# Gallus gallus cRhoB – GTP-binding protein

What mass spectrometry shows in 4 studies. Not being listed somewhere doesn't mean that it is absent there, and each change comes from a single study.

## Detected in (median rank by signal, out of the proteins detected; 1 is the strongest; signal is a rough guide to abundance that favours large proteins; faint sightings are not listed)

- chondrogenic micromass culture  rank 3100 of 5900 (1 study)
- liver  rank 3400 of 5300 (1 study)
- midbrain  rank 4000 of 5800 (1 study)

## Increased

- day 6 vs day 1 of chondrogenic culture, in chondrogenic micromass cultures from chicken embryonic limb bud chondroprogenitor cells: 1.9x (n=3)

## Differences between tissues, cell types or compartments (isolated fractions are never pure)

- migrasomes (collagen) vs cell body, in Gallus gallus embryo cells: 1.7x higher (n=3)